## porE, Conserved archaeal protein, pyruvate oxidoreductase-associated, Methanococcus maripaludis

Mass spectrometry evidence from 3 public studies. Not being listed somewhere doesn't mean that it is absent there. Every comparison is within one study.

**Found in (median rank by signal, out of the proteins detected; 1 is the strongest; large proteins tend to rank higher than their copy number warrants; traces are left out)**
  cultured cells	#280 of 730 (3 studies, 160 to 310)
  cultured cells (Methanococcus maripaludis with Desulfovibrio vulgaris)	#1800 of 3000 (1 study)

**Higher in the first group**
  syntrophic coculture of Methanococcus maripaludis and Desulfovibrio vulgaris; HR2 coculture sample 300 vs ancestral coculture: 2.1x (n=5)